# actn1 (alpha-actinin-1 isoform X1) in Xenopus tropicalis

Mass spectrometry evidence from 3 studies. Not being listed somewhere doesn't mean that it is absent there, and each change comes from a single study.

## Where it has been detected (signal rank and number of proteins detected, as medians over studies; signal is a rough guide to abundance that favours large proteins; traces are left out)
* back skin	#140 of 2100 (1 study)
* toe tip	#310 of 2300 (1 study)
* toe tip with claw	#320 of 2100 (1 study)
* embryo	#600 of 1900 (1 study)

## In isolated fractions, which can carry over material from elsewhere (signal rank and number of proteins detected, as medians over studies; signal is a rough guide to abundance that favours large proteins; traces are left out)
* skin, stratum corneum	#82 of 1200 (1 study)

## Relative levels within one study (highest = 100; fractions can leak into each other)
* back skin 100, toe tip with claw 41, toe tip 35

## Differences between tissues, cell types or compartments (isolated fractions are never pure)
* clawless outer toe tips vs back skin, in Xenopus tropicalis: 2.8x lower (n=3)
* clawed inner toe tips vs back skin, in Xenopus tropicalis: 2.4x lower (n=3)